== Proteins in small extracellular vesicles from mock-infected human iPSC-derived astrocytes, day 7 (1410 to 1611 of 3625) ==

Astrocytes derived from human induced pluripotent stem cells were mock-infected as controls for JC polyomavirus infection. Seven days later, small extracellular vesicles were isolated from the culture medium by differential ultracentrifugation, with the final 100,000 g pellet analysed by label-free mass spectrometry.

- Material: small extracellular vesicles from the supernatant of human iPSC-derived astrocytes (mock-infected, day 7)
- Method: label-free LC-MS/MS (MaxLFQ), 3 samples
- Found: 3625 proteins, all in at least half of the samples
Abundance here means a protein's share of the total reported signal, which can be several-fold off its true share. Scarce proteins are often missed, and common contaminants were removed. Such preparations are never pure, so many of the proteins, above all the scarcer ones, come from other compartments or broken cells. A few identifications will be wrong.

- APP, Amyloid-beta precursor protein: 46 ppm
- ADA, Adenosine deaminase: 46 ppm
- TGFB1I1, Transforming growth factor beta-1-induced transcript 1 protein: 46 ppm
- LMAN1, Protein ERGIC-53: 46 ppm
- TRMT112, Multifunctional methyltransferase subunit TRM112-like protein: 46 ppm
- ANTXR1, Anthrax toxin receptor 1: 46 ppm
- PMM2, Phosphomannomutase 2: 46 ppm
- PIP4K2B, Phosphatidylinositol 5-phosphate 4-kinase type-2 beta: 46 ppm
- RABGAP1, Rab GTPase-activating protein 1: 46 ppm
- LZTS1, Leucine zipper putative tumor suppressor 1: 45 ppm
- HP1BP3, Heterochromatin protein 1-binding protein 3: 45 ppm
- METAP1, Methionine aminopeptidase 1: 45 ppm
- RNPEP, Aminopeptidase B: 45 ppm
- DDX6, Probable ATP-dependent RNA helicase DDX6: 45 ppm
- PICALM, Phosphatidylinositol-binding clathrin assembly protein: 45 ppm
- RHEB, GTP-binding protein Rheb: 45 ppm
- UPF1, Regulator of nonsense transcripts 1: 45 ppm
- NUMB, Protein numb homolog: 45 ppm
- HADHA, Trifunctional enzyme subunit alpha, mitochondrial: 45 ppm
- AIP, AH receptor-interacting protein: 45 ppm
- MPP1, 55 kDa erythrocyte membrane protein: 44 ppm
- CHP1, Calcineurin B homologous protein 1: 44 ppm
- GCN1, Stalled ribosome sensor GCN1: 44 ppm
- ANP32A, Acidic leucine-rich nuclear phosphoprotein 32 family member A: 44 ppm
- ACVR1, Activin receptor type-1: 44 ppm
- BPNT1, 3'(2'),5'-bisphosphate nucleotidase 1: 44 ppm
- TEX2, Testis-expressed protein 2: 44 ppm
- TMEM43, Transmembrane protein 43: 44 ppm
- IMPA1, Inositol monophosphatase 1: 44 ppm
- SPECC1, Cytospin-B: 44 ppm
- STAT1, Signal transducer and activator of transcription 1-alpha/beta: 44 ppm
- NUMBL, Numb-like protein: 44 ppm
- ETFA, Electron transfer flavoprotein subunit alpha, mitochondrial: 44 ppm
- ETHE1, Persulfide dioxygenase ETHE1, mitochondrial: 44 ppm
- ANTXR2, Anthrax toxin receptor 2: 44 ppm
- FHL3, Four and a half LIM domains protein 3: 44 ppm
- CORO1A, Coronin-1A: 44 ppm
- SYT1, Synaptotagmin-1: 44 ppm
- EXOC6B, Exocyst complex component 6B: 44 ppm
- FBXL20, F-box/LRR-repeat protein 20: 44 ppm
- ILVBL, 2-hydroxyacyl-CoA lyase 2: 43 ppm
- ERBB2, Receptor tyrosine-protein kinase erbB-2: 43 ppm
- CCDC22, Coiled-coil domain-containing protein 22: 43 ppm
- BLVRB, Flavin reductase (NADPH): 43 ppm
- CPNE8, Copine-8: 43 ppm
- CD200, OX-2 membrane glycoprotein: 43 ppm
- SF3B2, Splicing factor 3B subunit 2: 43 ppm
- ELMO2, Engulfment and cell motility protein 2: 43 ppm
- SNRPD1, Small nuclear ribonucleoprotein Sm D1: 43 ppm
- PTGES3, Prostaglandin E synthase 3: 43 ppm
- SRGAP1, SLIT-ROBO Rho GTPase-activating protein 1: 43 ppm
- DDOST, Dolichyl-diphosphooligosaccharide--protein glycosyltransferase 48 kDa subunit: 43 ppm
- WASHC2C, WASH complex subunit 2C: 43 ppm
- RPS28, Small ribosomal subunit protein eS28: 43 ppm
- IGDCC4, Immunoglobulin superfamily DCC subclass member 4: 43 ppm
- AP3B1, AP-3 complex subunit beta-1: 43 ppm
- IGF2BP1, Insulin-like growth factor 2 mRNA-binding protein 1: 43 ppm
- VPS26A, Vacuolar protein sorting-associated protein 26A: 43 ppm
- LAMA2, Laminin subunit alpha-2: 43 ppm
- IDI1, Isopentenyl-diphosphate Delta-isomerase 1: 42 ppm
- CCM2, Cerebral cavernous malformations 2 protein: 42 ppm
- FAHD2A/FAHD2B, Oxaloacetate tautomerase FAHD2A, mitochondrial: 42 ppm
- MARK2, Serine/threonine-protein kinase MARK2: 42 ppm
- HDGF, Hepatoma-derived growth factor: 42 ppm
- ADSS2, Adenylosuccinate synthetase isozyme 2: 42 ppm
- EIF1B, Eukaryotic translation initiation factor 1b: 42 ppm
- BAG5, BAG family molecular chaperone regulator 5: 42 ppm
- SNRPE, Small nuclear ribonucleoprotein E: 42 ppm
- QKI, KH domain-containing RNA-binding protein QKI: 42 ppm
- NGFR, Tumor necrosis factor receptor superfamily member 16: 42 ppm
- SHTN1, Shootin-1: 42 ppm
- FAT3, Protocadherin Fat 3: 42 ppm
- EPHB4, Ephrin type-B receptor 4: 42 ppm
- CCDC6, Coiled-coil domain-containing protein 6: 42 ppm
- SEMA3C, Semaphorin-3C: 42 ppm
- DUSP3, Dual specificity protein phosphatase 3: 42 ppm
- HSD17B10, 3-hydroxyacyl-CoA dehydrogenase type-2: 42 ppm
- PFDN4, Prefoldin subunit 4: 42 ppm
- MYO18A, Unconventional myosin-XVIIIa: 41 ppm
- SLIT2, Slit homolog 2 protein: 41 ppm
- LAMTOR4, Ragulator complex protein LAMTOR4: 41 ppm
- CDC42SE2, CDC42 small effector protein 2: 41 ppm
- NCS1, Neuronal calcium sensor 1: 41 ppm
- TRIM28, Transcription intermediary factor 1-beta: 41 ppm
- PRNP, Major prion protein: 41 ppm
- GAMT, Guanidinoacetate N-methyltransferase: 41 ppm
- CDH6, Cadherin-6: 41 ppm
- LMNB2, Lamin-B2: 41 ppm
- PLPBP, Pyridoxal phosphate homeostasis protein: 41 ppm
- EIF3H, Eukaryotic translation initiation factor 3 subunit H: 41 ppm
- KIAA1217, Sickle tail protein homolog: 40 ppm
- XPO1, Exportin-1: 40 ppm
- PRKRA, Interferon-inducible double-stranded RNA-dependent protein kinase activator A: 40 ppm
- ANKIB1, Ankyrin repeat and IBR domain-containing protein 1: 40 ppm
- RBBP4, Histone-binding protein RBBP4: 40 ppm
- NUCB2, Nucleobindin-2: 40 ppm
- CDKN2A, Cyclin-dependent kinase inhibitor 2A: 40 ppm
- DNM1, Dynamin-1: 40 ppm
- LHFPL6, LHFPL tetraspan subfamily member 6 protein: 40 ppm
- TST, Thiosulfate sulfurtransferase: 40 ppm
- KLC2, Kinesin light chain 2: 40 ppm
- COL6A3, Collagen alpha-3(VI) chain: 40 ppm, detected in 2 of 3
- SLC4A2, Anion exchange protein 2: 40 ppm
- MICAL1, [F-actin]-monooxygenase MICAL1: 40 ppm
- ATP6V0D1, V-type proton ATPase subunit d 1: 40 ppm
- GIT2, ARF GTPase-activating protein GIT2: 40 ppm
- PCOLCE2, Procollagen C-endopeptidase enhancer 2: 40 ppm
- NAA15, N-alpha-acetyltransferase 15, NatA auxiliary subunit: 40 ppm
- OPTN, Optineurin: 40 ppm
- GMFB, Glia maturation factor beta: 40 ppm
- EPS8, Epidermal growth factor receptor kinase substrate 8: 40 ppm
- PSMD5, 26S proteasome non-ATPase regulatory subunit 5: 40 ppm
- CC2D1B, Coiled-coil and C2 domain-containing protein 1B: 40 ppm
- KIF5C, Kinesin heavy chain isoform 5C: 39 ppm
- ZPR1, Zinc finger protein ZPR1: 39 ppm
- UBR4, E3 ubiquitin-protein ligase UBR4: 39 ppm
- CC2D1A, Coiled-coil and C2 domain-containing protein 1A: 39 ppm
- HNRNPR, Heterogeneous nuclear ribonucleoprotein R: 39 ppm
- PRMT5, Protein arginine N-methyltransferase 5: 39 ppm
- ARHGEF1, Rho guanine nucleotide exchange factor 1: 39 ppm
- GSK3B, Glycogen synthase kinase-3 beta: 39 ppm
- SEC62, Translocation protein SEC62: 39 ppm
- DARS1, Aspartate--tRNA ligase, cytoplasmic: 39 ppm
- ERLIN2, Erlin-2: 39 ppm
- PLEKHA5, Pleckstrin homology domain-containing family A member 5: 39 ppm
- U2AF2, Splicing factor U2AF 65 kDa subunit: 39 ppm
- EIF4B, Eukaryotic translation initiation factor 4B: 39 ppm
- GDPD2, Glycerophosphoinositol inositolphosphodiesterase GDPD2: 39 ppm
- PSMD9, 26S proteasome non-ATPase regulatory subunit 9: 39 ppm
- SLC25A6, ADP/ATP translocase 3: 39 ppm
- MRI1, Methylthioribose-1-phosphate isomerase: 39 ppm
- DCLK2, Serine/threonine-protein kinase DCLK2: 38 ppm
- LIN7A, Protein lin-7 homolog A: 38 ppm
- ENOPH1, Enolase-phosphatase E1: 38 ppm
- DNAJC7, DnaJ homolog subfamily C member 7: 38 ppm
- HLA-DPB1, HLA class II histocompatibility antigen, DP beta 1 chain: 38 ppm, detected in 2 of 3
- TJP2, Tight junction protein 2: 38 ppm
- TRIM25, E3 ubiquitin/ISG15 ligase TRIM25: 38 ppm
- RGS17, Regulator of G-protein signaling 17: 38 ppm
- HDHD2, Haloacid dehalogenase-like hydrolase domain-containing protein 2: 38 ppm
- JAK1, Tyrosine-protein kinase JAK1: 38 ppm
- AMPH, Amphiphysin: 38 ppm
- DNM1L, Dynamin-1-like protein: 38 ppm
- PAWR, PRKC apoptosis WT1 regulator protein: 38 ppm
- PPAT, Amidophosphoribosyltransferase: 38 ppm
- LRP8, Low-density lipoprotein receptor-related protein 8: 38 ppm
- VASN, Vasorin: 38 ppm
- SH3GLB2, Endophilin-B2: 38 ppm
- SUMO2, Small ubiquitin-related modifier 2: 38 ppm
- JAG1, Protein jagged-1: 38 ppm
- PSMD12, 26S proteasome non-ATPase regulatory subunit 12: 38 ppm
- DNAJC13, DnaJ homolog subfamily C member 13: 38 ppm
- SDSL, Serine dehydratase-like: 38 ppm
- TRIOBP, TRIO and F-actin-binding protein: 38 ppm
- BTN2A1/BTN2A2, Butyrophilin subfamily 2 member A1: 37 ppm
- PSD3, PH and SEC7 domain-containing protein 3: 37 ppm
- COPS2, COP9 signalosome complex subunit 2: 37 ppm
- PHB2, Prohibitin-2: 37 ppm
- RBBP7, Histone-binding protein RBBP7: 37 ppm
- ARL8B, ADP-ribosylation factor-like protein 8B: 37 ppm
- PSMB3, Proteasome subunit beta type-3: 37 ppm
- TPPP3, Tubulin polymerization-promoting protein family member 3: 37 ppm
- SNX9, Sorting nexin-9: 37 ppm
- GCLM, Glutamate--cysteine ligase regulatory subunit: 37 ppm
- EIF3E, Eukaryotic translation initiation factor 3 subunit E: 37 ppm
- CRB2, Protein crumbs homolog 2: 37 ppm
- KRIT1, Krev interaction trapped protein 1: 37 ppm
- PIN4, Peptidyl-prolyl cis-trans isomerase NIMA-interacting 4: 37 ppm
- EIF2AK2, Interferon-induced, double-stranded RNA-activated protein kinase: 37 ppm
- DHX9, ATP-dependent RNA helicase A: 37 ppm, detected in 2 of 3
- EXOC8, Exocyst complex component 8: 37 ppm
- SCFD1, Sec1 family domain-containing protein 1: 37 ppm
- GULP1, PTB domain-containing engulfment adapter protein 1: 37 ppm
- PPIL1, Peptidyl-prolyl cis-trans isomerase-like 1: 37 ppm
- EIF4E, Eukaryotic translation initiation factor 4E: 36 ppm
- PRPSAP2, Phosphoribosyl pyrophosphate synthase-associated protein 2: 36 ppm
- CAD, Multifunctional protein CAD: 36 ppm
- PNPO, Pyridoxine-5'-phosphate oxidase: 36 ppm
- PDAP1, 28 kDa heat- and acid-stable phosphoprotein: 36 ppm
- POR, NADPH--cytochrome P450 reductase: 36 ppm
- TARDBP, TAR DNA-binding protein 43: 36 ppm
- CD58, Lymphocyte function-associated antigen 3: 36 ppm
- PPM1B, Protein phosphatase 1B: 36 ppm
- JPT2, Jupiter microtubule associated homolog 2: 36 ppm
- TRIP10, Cdc42-interacting protein 4: 36 ppm
- FKBP2, Peptidyl-prolyl cis-trans isomerase FKBP2: 36 ppm
- BLMH, Bleomycin hydrolase: 36 ppm
- GMPS, GMP synthase [glutamine-hydrolyzing]: 36 ppm
- DNAJB11, DnaJ homolog subfamily B member 11: 36 ppm
- TANC1, Protein TANC1: 35 ppm
- LIPG, Endothelial lipase: 35 ppm
- NTM, Neurotrimin: 35 ppm
- UBA3, NEDD8-activating enzyme E1 catalytic subunit: 35 ppm
- ASMTL, Probable bifunctional dTTP/UTP pyrophosphatase/methyltransferase protein: 35 ppm
- HADH, Hydroxyacyl-coenzyme A dehydrogenase, mitochondrial: 35 ppm
- G3BP2, Ras GTPase-activating protein-binding protein 2: 35 ppm
- PCDHGC5, Protocadherin gamma-C5: 35 ppm
- SBF1, Myotubularin-related protein 5: 35 ppm
- MYG1, MYG1 exonuclease: 35 ppm
- CHRDL1, Chordin-like protein 1: 35 ppm
- PPP3CA, Protein phosphatase 3 catalytic subunit alpha: 35 ppm
- EIF2A, Eukaryotic translation initiation factor 2A: 35 ppm